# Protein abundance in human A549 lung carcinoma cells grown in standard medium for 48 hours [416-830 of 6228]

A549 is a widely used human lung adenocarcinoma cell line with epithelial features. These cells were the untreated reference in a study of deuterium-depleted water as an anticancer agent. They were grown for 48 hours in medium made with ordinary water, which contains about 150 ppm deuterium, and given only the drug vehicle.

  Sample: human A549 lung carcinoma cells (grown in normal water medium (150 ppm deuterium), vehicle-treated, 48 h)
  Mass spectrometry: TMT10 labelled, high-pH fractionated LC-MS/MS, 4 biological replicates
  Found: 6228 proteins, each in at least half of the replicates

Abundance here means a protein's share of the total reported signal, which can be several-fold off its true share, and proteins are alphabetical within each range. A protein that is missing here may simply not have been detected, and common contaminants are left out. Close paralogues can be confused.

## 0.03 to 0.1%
{"gene": "ABCF2", "accession": "Q9UG63"}
{"gene": "ACADVL", "accession": "P49748"}
{"gene": "ACAT1", "accession": "P24752"}
{"gene": "ACO1", "accession": "P21399"}
{"gene": "ACO2", "accession": "Q99798"}
{"gene": "ACSL3", "accession": "O95573"}
{"gene": "ACTR2", "accession": "P61160"}
{"gene": "ADH5", "accession": "P11766"}
{"gene": "AFG3L2", "accession": "Q9Y4W6"}
{"gene": "AHCYL1", "accession": "O43865"}
{"gene": "AHSA1", "accession": "O95433"}
{"gene": "AIFM1", "accession": "O95831"}
{"gene": "AIMP1", "accession": "Q12904"}
{"gene": "AK2", "accession": "P54819"}
{"gene": "AKR1C2", "accession": "P52895"}
{"gene": "ALDH18A1", "accession": "P54886"}
{"gene": "ALDH7A1", "accession": "P49419"}
{"gene": "ALDH9A1", "accession": "P49189"}
{"gene": "ALYREF", "accession": "Q86V81"}
{"gene": "ANKFY1", "accession": "Q9P2R3"}
{"gene": "ANLN", "accession": "Q9NQW6"}
{"gene": "ANP32A", "accession": "P39687"}
{"gene": "ANXA11", "accession": "P50995"}
{"gene": "ANXA3", "accession": "P12429"}
{"gene": "ANXA6", "accession": "P08133"}
{"gene": "ANXA7", "accession": "P20073"}
{"gene": "AP3B1", "accession": "O00203"}
{"gene": "AP3D1", "accession": "O14617"}
{"gene": "APEX1", "accession": "P27695"}
{"gene": "APMAP", "accession": "Q9HDC9"}
{"gene": "ARCN1", "accession": "P48444"}
{"gene": "ARHGEF1", "accession": "Q92888"}
{"gene": "ARPC1B", "accession": "O15143"}
{"gene": "ARPC2", "accession": "O15144"}
{"gene": "ARPC5", "accession": "O15511"}
{"gene": "ATL3", "accession": "Q6DD88"}
{"gene": "ATP2B1", "accession": "P20020"}
{"gene": "ATP5PD", "accession": "O75947"}
{"gene": "ATP5PO", "accession": "P48047"}
{"gene": "ATP6V1A", "accession": "P38606"}
{"gene": "ATRX", "accession": "P46100"}
{"gene": "ATXN2L", "accession": "Q8WWM7"}
{"gene": "BZW2", "accession": "Q9Y6E2"}
{"gene": "C1QBP", "accession": "Q07021"}
{"gene": "CALU", "accession": "O43852"}
{"gene": "CAPN1", "accession": "P07384"}
{"gene": "CAPZB", "accession": "P47756"}
{"gene": "CARS1", "accession": "P49589"}
{"gene": "CBR1", "accession": "P16152"}
{"gene": "CBX3", "accession": "Q13185"}
{"gene": "CCAR1", "accession": "Q8IX12"}
{"gene": "CCAR2", "accession": "Q8N163"}
{"gene": "CCDC124", "accession": "Q96CT7"}
{"gene": "CD44", "accession": "P16070"}
{"gene": "CDC37", "accession": "Q16543"}
{"gene": "CDC42BPB", "accession": "Q9Y5S2"}
{"gene": "CDC5L", "accession": "Q99459"}
{"gene": "CEP170", "accession": "Q5SW79"}
{"gene": "CHCHD3", "accession": "Q9NX63"}
{"gene": "CHORDC1", "accession": "Q9UHD1"}
{"gene": "CIAPIN1", "accession": "Q6FI81"}
{"gene": "CLPX", "accession": "O76031"}
{"gene": "CLUH", "accession": "O75153"}
{"gene": "CNDP2", "accession": "Q96KP4"}
{"gene": "COPB1", "accession": "P53618"}
{"gene": "COPG1", "accession": "Q9Y678"}
{"gene": "COTL1", "accession": "Q14019"}
{"gene": "COX4I1", "accession": "P13073"}
{"gene": "CPNE3", "accession": "O75131"}
{"gene": "CS", "accession": "O75390"}
{"gene": "CTNND1", "accession": "O60716"}
{"gene": "CUL1", "accession": "Q13616"}
{"gene": "CUL4B", "accession": "Q13620"}
{"gene": "DBI", "accession": "P07108"}
{"gene": "DBN1", "accession": "Q16643"}
{"gene": "DDOST", "accession": "P39656"}
{"gene": "DDX19A", "accession": "Q9NUU7"}
{"gene": "DDX23", "accession": "Q9BUQ8"}
{"gene": "DDX24", "accession": "Q9GZR7"}
{"gene": "DDX27", "accession": "Q96GQ7"}
{"gene": "DDX42", "accession": "Q86XP3"}
{"gene": "DDX6", "accession": "P26196"}
{"gene": "DEK", "accession": "P35659"}
{"gene": "DHX29", "accession": "Q7Z478"}
{"gene": "DHX36", "accession": "Q9H2U1"}
{"gene": "DIAPH1", "accession": "O60610"}
{"gene": "DKC1", "accession": "O60832"}
{"gene": "DLD", "accession": "P09622"}
{"gene": "DNAJA1", "accession": "P31689"}
{"gene": "DNAJB1", "accession": "P25685"}
{"gene": "DNAJC2", "accession": "Q99543"}
{"gene": "DNM1L", "accession": "O00429"}
{"gene": "DNMT1", "accession": "P26358"}
{"gene": "DOCK10", "accession": "Q96BY6"}
{"gene": "DTYMK", "accession": "P23919"}
{"gene": "DYNC1LI1", "accession": "Q9Y6G9"}
{"gene": "DYNLL1", "accession": "P63167"}
{"gene": "ECH1", "accession": "Q13011"}
{"gene": "ECHS1", "accession": "P30084"}
{"gene": "ECPAS", "accession": "Q5VYK3"}
{"gene": "EDF1", "accession": "O60869"}
{"gene": "EEF1D", "accession": "P29692"}
{"gene": "EIF1AX", "accession": "P47813"}
{"gene": "EIF2A", "accession": "Q9BY44"}
{"gene": "EIF2S1", "accession": "P05198"}
{"gene": "EIF3D", "accession": "O15371"}
{"gene": "EIF3E", "accession": "P60228"}
{"gene": "EIF3G", "accession": "O75821"}
{"gene": "EIF3I", "accession": "Q13347"}
{"gene": "EIF4H", "accession": "Q15056"}
{"gene": "EIF5", "accession": "P55010"}
{"gene": "ELAVL1", "accession": "Q15717"}
{"gene": "EML4", "accession": "Q9HC35"}
{"gene": "ENAH", "accession": "Q8N8S7"}
{"gene": "EPHA2", "accession": "P29317"}
{"gene": "EPHX1", "accession": "P07099"}
{"gene": "EPS8L2", "accession": "Q9H6S3"}
{"gene": "ERC1", "accession": "Q8IUD2"}
{"gene": "ERO1A", "accession": "Q96HE7"}
{"gene": "ERP29", "accession": "P30040"}
{"gene": "ETF1", "accession": "P62495"}
{"gene": "ETFB", "accession": "P38117"}
{"gene": "EXOSC10", "accession": "Q01780"}
{"gene": "FAM120A", "accession": "Q9NZB2"}
{"gene": "FARSB", "accession": "Q9NSD9"}
{"gene": "FBL", "accession": "P22087"}
{"gene": "FEN1", "accession": "P39748"}
{"gene": "FERMT2", "accession": "Q96AC1"}
{"gene": "FH", "accession": "P07954"}
{"gene": "FKBP3", "accession": "Q00688"}
{"gene": "FTSJ3", "accession": "Q8IY81"}
{"gene": "FUBP3", "accession": "Q96I24"}
{"gene": "FUS", "accession": "P35637"}
{"gene": "FXR2", "accession": "P51116"}
{"gene": "GALNT2", "accession": "Q10471"}
{"gene": "GIGYF2", "accession": "Q6Y7W6"}
{"gene": "GLG1", "accession": "Q92896"}
{"gene": "GLOD4", "accession": "Q9HC38"}
{"gene": "GLS", "accession": "O94925"}
{"gene": "GLUD1", "accession": "P00367"}
{"gene": "GNAS", "accession": "P63092"}
{"gene": "GOLGA3", "accession": "Q08378"}
{"gene": "GOLGA4", "accession": "Q13439"}
{"gene": "GPD2", "accession": "P43304"}
{"gene": "GSN", "accession": "P06396"}
{"gene": "GSS", "accession": "P48637"}
{"gene": "GSTO1", "accession": "P78417"}
{"gene": "GTPBP4", "accession": "Q9BZE4"}
{"gene": "H1-2", "accession": "P16403"}
{"gene": "H1-4", "accession": "P10412"}
{"gene": "H1-5", "accession": "P16401"}
{"gene": "HCFC1", "accession": "P51610"}
{"gene": "HEATR1", "accession": "Q9H583"}
{"gene": "HK1", "accession": "P19367"}
{"gene": "HNRNPA0", "accession": "Q13151"}
{"gene": "HNRNPUL2", "accession": "Q1KMD3"}
{"gene": "HP1BP3", "accession": "Q5SSJ5"}
{"gene": "HSD17B4", "accession": "P51659"}
{"gene": "HSPE1", "accession": "P61604"}
{"gene": "HTATSF1", "accession": "O43719"}
{"gene": "IDE", "accession": "P14735"}
{"gene": "IDH3A", "accession": "P50213"}
{"gene": "IGF2BP3", "accession": "O00425"}
{"gene": "IGF2R", "accession": "P11717"}
{"gene": "IMPDH2", "accession": "P12268"}
{"gene": "INF2", "accession": "Q27J81"}
{"gene": "IPO7", "accession": "O95373"}
{"gene": "ITGA3", "accession": "P26006"}
{"gene": "JUP", "accession": "P14923"}
{"gene": "KHDRBS1/KHDRBS2", "accession": "Q07666"}
{"gene": "KIF23", "accession": "Q02241"}
{"gene": "KIF4A", "accession": "O95239"}
{"gene": "KPNA2", "accession": "P52292"}
{"gene": "KRT19", "accession": "P08727"}
{"gene": "LACTB", "accession": "P83111"}
{"gene": "LAMB1", "accession": "P07942"}
{"gene": "LAMC1", "accession": "P11047"}
{"gene": "LAP3", "accession": "P28838"}
{"gene": "LETM1", "accession": "O95202"}
{"gene": "LIG1", "accession": "P18858"}
{"gene": "LIMCH1", "accession": "Q9UPQ0"}
{"gene": "LMCD1", "accession": "Q9NZU5"}
{"gene": "LRRC59", "accession": "Q96AG4"}
{"gene": "LUC7L2", "accession": "Q9Y383"}
{"gene": "LUZP1", "accession": "Q86V48"}
{"gene": "MACROH2A1", "accession": "O75367"}
{"gene": "MAGED2", "accession": "Q9UNF1"}
{"gene": "MAPRE1", "accession": "Q15691"}
{"gene": "MARCKS", "accession": "P29966"}
{"gene": "MARS1", "accession": "P56192"}
{"gene": "MAT2A", "accession": "P31153"}
{"gene": "MCM5", "accession": "P33992"}
{"gene": "MCM7", "accession": "P33993"}
{"gene": "METAP2", "accession": "P50579"}
{"gene": "MSH2", "accession": "P43246"}
{"gene": "MTA2", "accession": "O94776"}
{"gene": "MTDH", "accession": "Q86UE4"}
{"gene": "MTREX", "accession": "P42285"}
{"gene": "MYBBP1A", "accession": "Q9BQG0"}
{"gene": "MYL12A/MYL12B", "accession": "P19105"}
{"gene": "MYL6", "accession": "P60660"}
{"gene": "MYO1E", "accession": "Q12965"}
{"gene": "NAA10", "accession": "P41227"}
{"gene": "NAMPT", "accession": "P43490"}
{"gene": "NARS1", "accession": "O43776"}
{"gene": "NAT10", "accession": "Q9H0A0"}
{"gene": "NCAPD2", "accession": "Q15021"}
{"gene": "NCAPH", "accession": "Q15003"}
{"gene": "NCKAP1", "accession": "Q9Y2A7"}
{"gene": "NCOR2", "accession": "Q9Y618"}
{"gene": "NDUFS1", "accession": "P28331"}
{"gene": "NIBAN2", "accession": "Q96TA1"}
{"gene": "NLN", "accession": "Q9BYT8"}
{"gene": "NOP56", "accession": "O00567"}
{"gene": "NOP58", "accession": "Q9Y2X3"}
{"gene": "NPLOC4", "accession": "Q8TAT6"}
{"gene": "NSF", "accession": "P46459"}
{"gene": "NSFL1C", "accession": "Q9UNZ2"}
{"gene": "NSUN2", "accession": "Q08J23"}
{"gene": "NUCB1", "accession": "Q02818"}
{"gene": "NUFIP2", "accession": "Q7Z417"}
{"gene": "NUP133", "accession": "Q8WUM0"}
{"gene": "NUP153", "accession": "P49790"}
{"gene": "NUP205", "accession": "Q92621"}
{"gene": "NUP214", "accession": "P35658"}
{"gene": "NUP98", "accession": "P52948"}
{"gene": "OLA1", "accession": "Q9NTK5"}
{"gene": "PABPC4", "accession": "Q13310"}
{"gene": "PACSIN2", "accession": "Q9UNF0"}
{"gene": "PAK2", "accession": "Q13177"}
{"gene": "PCNA", "accession": "P12004"}
{"gene": "PDAP1", "accession": "Q13442"}
{"gene": "PDHA1", "accession": "P08559"}
{"gene": "PDIA6", "accession": "Q15084"}
{"gene": "PES1", "accession": "O00541"}
{"gene": "PGM1", "accession": "P36871"}
{"gene": "PHB1", "accession": "P35232"}
{"gene": "PHGDH", "accession": "O43175"}
{"gene": "PLIN3", "accession": "O60664"}
{"gene": "PLOD2", "accession": "O00469"}
{"gene": "PNN", "accession": "Q9H307"}
{"gene": "PNPT1", "accession": "Q8TCS8"}
{"gene": "POLD1", "accession": "P28340"}
{"gene": "POLR2A", "accession": "P24928"}
{"gene": "POLR2B", "accession": "P30876"}
{"gene": "POR", "accession": "P16435"}
{"gene": "PPID", "accession": "Q08752"}
{"gene": "PPP2R1A", "accession": "P30153"}
{"gene": "PPP5C", "accession": "P53041"}
{"gene": "PRDX6", "accession": "P30041"}
{"gene": "PRKCSH", "accession": "P14314"}
{"gene": "PRPF19", "accession": "Q9UMS4"}
{"gene": "PRPF40A", "accession": "O75400"}
{"gene": "PRPF6", "accession": "O94906"}
{"gene": "PSAP", "accession": "P07602"}
{"gene": "PSMA1", "accession": "P25786"}
{"gene": "PSMA3", "accession": "P25788"}
{"gene": "PSMA4", "accession": "P25789"}
{"gene": "PSMA6", "accession": "P60900"}
{"gene": "PSMC2", "accession": "P35998"}
{"gene": "PSMC3", "accession": "P17980"}
{"gene": "PSMC4", "accession": "P43686"}
{"gene": "PSMC5", "accession": "P62195"}
{"gene": "PSMC6", "accession": "P62333"}
{"gene": "PSMD12", "accession": "O00232"}
{"gene": "PSMD13", "accession": "Q9UNM6"}
{"gene": "PSMD14", "accession": "O00487"}
{"gene": "PSMD6", "accession": "Q15008"}
{"gene": "PSME1", "accession": "Q06323"}
{"gene": "PTBP1", "accession": "P26599"}
{"gene": "PTGES3", "accession": "Q15185"}
{"gene": "PTMA", "accession": "P06454"}
{"gene": "PYGL", "accession": "P06737"}
{"gene": "QARS1", "accession": "P47897"}
{"gene": "RAB10", "accession": "P61026"}
{"gene": "RAB11A/RAB11B", "accession": "P62491"}
{"gene": "RAB1A", "accession": "P62820"}
{"gene": "RAB2A", "accession": "P61019"}
{"gene": "RAD23B", "accession": "P54727"}
{"gene": "RAE1", "accession": "P78406"}
{"gene": "RANBP1", "accession": "P43487"}
{"gene": "RANGAP1", "accession": "P46060"}
{"gene": "RBBP7", "accession": "Q16576"}
{"gene": "RBM10", "accession": "P98175"}
{"gene": "RBM25", "accession": "P49756"}
{"gene": "RBM28", "accession": "Q9NW13"}
{"gene": "RBM4", "accession": "Q9BWF3"}
{"gene": "RCC2", "accession": "Q9P258"}
{"gene": "RCN1", "accession": "Q15293"}
{"gene": "RHOA", "accession": "P61586"}
{"gene": "RIF1", "accession": "Q5UIP0"}
{"gene": "RNH1", "accession": "P13489"}
{"gene": "RNPEP", "accession": "Q9H4A4"}
{"gene": "RPA1", "accession": "P27694"}
{"gene": "RPL10/RPL10L", "accession": "P27635"}
{"gene": "RPL11", "accession": "P62913"}
{"gene": "RPL12", "accession": "P30050"}
{"gene": "RPL15", "accession": "P61313"}
{"gene": "RPL17", "accession": "P18621"}
{"gene": "RPL18A", "accession": "Q02543"}
{"gene": "RPL21", "accession": "P46778"}
{"gene": "RPL26", "accession": "P61254"}
{"gene": "RPL27", "accession": "P61353"}
{"gene": "RPL28", "accession": "P46779"}
{"gene": "RPL30", "accession": "P62888"}
{"gene": "RPL31", "accession": "P62899"}
{"gene": "RPL32", "accession": "P62910"}
{"gene": "RPL34", "accession": "P49207"}
{"gene": "RPL35", "accession": "P42766"}
{"gene": "RPL35A", "accession": "P18077"}
{"gene": "RPL36", "accession": "Q9Y3U8"}
{"gene": "RPL8", "accession": "P62917"}
{"gene": "RPLP0/RPLP0P6", "accession": "P05388"}
{"gene": "RPLP2", "accession": "P05387"}
{"gene": "RPS10/RPS10P5", "accession": "P46783"}
{"gene": "RPS16", "accession": "P62249"}
{"gene": "RPS18", "accession": "P62269"}
{"gene": "RPS19", "accession": "P39019"}
{"gene": "RPS5", "accession": "P46782"}
{"gene": "RPS9", "accession": "P46781"}
{"gene": "RPSA", "accession": "P08865"}
{"gene": "RRM1", "accession": "P23921"}
{"gene": "RUFY1", "accession": "Q96T51"}
{"gene": "RUVBL1", "accession": "Q9Y265"}
{"gene": "SAE1", "accession": "Q9UBE0"}
{"gene": "SART1", "accession": "O43290"}
{"gene": "SART3", "accession": "Q15020"}
{"gene": "SBDS", "accession": "Q9Y3A5"}
{"gene": "SDHA", "accession": "P31040"}
{"gene": "SEC16A", "accession": "O15027"}
{"gene": "SEC23A", "accession": "Q15436"}
{"gene": "SEC23IP", "accession": "Q9Y6Y8"}
{"gene": "SEC31A", "accession": "O94979"}
{"gene": "SEPTIN11", "accession": "Q9NVA2"}
{"gene": "SEPTIN2", "accession": "Q15019"}
{"gene": "SEPTIN7", "accession": "Q16181"}
{"gene": "SERPINH1", "accession": "P50454"}
{"gene": "SET/SETSIP", "accession": "Q01105"}
{"gene": "SF3A1", "accession": "Q15459"}
{"gene": "SH3KBP1", "accession": "Q96B97"}
{"gene": "SHMT2", "accession": "P34897"}
{"gene": "SHTN1", "accession": "A0MZ66"}
{"gene": "SLC25A13", "accession": "Q9UJS0"}
{"gene": "SLC25A3", "accession": "Q00325"}
{"gene": "SLTM", "accession": "Q9NWH9"}
{"gene": "SMARCC2", "accession": "Q8TAQ2"}
{"gene": "SNRNP70", "accession": "P08621"}
{"gene": "SNRPA", "accession": "P09012"}
{"gene": "SNW1", "accession": "Q13573"}
{"gene": "SNX1", "accession": "Q13596"}
{"gene": "SNX2", "accession": "O60749"}
{"gene": "SNX6", "accession": "Q9UNH7"}
{"gene": "SOD1", "accession": "P00441"}
{"gene": "SON", "accession": "P18583"}
{"gene": "SRP54", "accession": "P61011"}
{"gene": "SRP72", "accession": "O76094"}
{"gene": "SRRM2", "accession": "Q9UQ35"}
{"gene": "SRSF1", "accession": "Q07955"}
{"gene": "SRSF6", "accession": "Q13247"}
{"gene": "ST13/ST13P5/ST13P4", "accession": "P50502"}
{"gene": "STAU1", "accession": "O95793"}
{"gene": "SUB1", "accession": "P53999"}
{"gene": "SUCLG2", "accession": "Q96I99"}
{"gene": "SYAP1", "accession": "Q96A49"}
{"gene": "TAF15", "accession": "Q92804"}
{"gene": "TAGLN", "accession": "Q01995"}
{"gene": "TBCA", "accession": "O75347"}
{"gene": "TBCB", "accession": "Q99426"}
{"gene": "TCEA1", "accession": "P23193"}
{"gene": "TCERG1", "accession": "O14776"}
{"gene": "THOC2", "accession": "Q8NI27"}
{"gene": "THOP1", "accession": "P52888"}
{"gene": "TMOD3", "accession": "Q9NYL9"}
{"gene": "TMPO", "accession": "P42166"}
{"gene": "TNPO1", "accession": "Q92973"}
{"gene": "TNS3", "accession": "Q68CZ2"}
{"gene": "TOR1AIP1", "accession": "Q5JTV8"}
{"gene": "TP53I3", "accession": "Q53FA7"}
{"gene": "TPM3", "accession": "P06753"}
{"gene": "TPP2", "accession": "P29144"}
{"gene": "TPT1", "accession": "P13693"}
{"gene": "TRIM16", "accession": "O95361"}
{"gene": "TRIM25", "accession": "Q14258"}
{"gene": "TRIP12", "accession": "Q14669"}
{"gene": "TRMT10C", "accession": "Q7L0Y3"}
{"gene": "TXLNA", "accession": "P40222"}
{"gene": "TXN", "accession": "P10599"}
{"gene": "TXNDC5", "accession": "Q8NBS9"}
{"gene": "U2SURP", "accession": "O15042"}
{"gene": "UGGT1", "accession": "Q9NYU2"}
{"gene": "UGP2", "accession": "Q16851"}
{"gene": "UNC45A", "accession": "Q9H3U1"}
{"gene": "UPF1", "accession": "Q92900"}
{"gene": "UQCRC2", "accession": "P22695"}
{"gene": "USO1", "accession": "O60763"}
{"gene": "USP14", "accession": "P54578"}
{"gene": "USP7", "accession": "Q93009"}
{"gene": "UTP20", "accession": "O75691"}
{"gene": "VARS1", "accession": "P26640"}
{"gene": "VDAC3", "accession": "Q9Y277"}
{"gene": "VPS13C", "accession": "Q709C8"}
{"gene": "VPS35", "accession": "Q96QK1"}
{"gene": "VRK1", "accession": "Q99986"}
{"gene": "WARS1", "accession": "P23381"}
{"gene": "WDHD1", "accession": "O75717"}
{"gene": "WDR12", "accession": "Q9GZL7"}
{"gene": "XPO5", "accession": "Q9HAV4"}
{"gene": "YLPM1", "accession": "P49750"}
{"gene": "YWHAB", "accession": "P31946"}
{"gene": "YWHAH", "accession": "Q04917"}
{"gene": "ZC3H15", "accession": "Q8WU90"}
{"gene": "ZC3HAV1", "accession": "Q7Z2W4"}
{"gene": "ZFR", "accession": "Q96KR1"}
{"gene": "ZNF638", "accession": "Q14966"}
{"gene": "ZYX", "accession": "Q15942"}